# Rhodotorula toruloides RHTO_06331 Actin cytoskeleton protein

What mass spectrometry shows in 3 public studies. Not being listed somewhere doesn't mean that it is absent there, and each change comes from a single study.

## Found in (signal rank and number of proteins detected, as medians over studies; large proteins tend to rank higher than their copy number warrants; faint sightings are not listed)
- cultured cells; no. 290 of 2800 (3 studies, 200 to 520)

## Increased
- 120 h stationary phase vs 48 h exponential phase — Rhodotorula toruloides cells grown on xylose in batch bioreactors — 1.9-fold (n=3)
- 168 h late stationary phase vs 48 h exponential phase — Rhodotorula toruloides cells grown on xylose in batch bioreactors — 2.2-fold (n=3)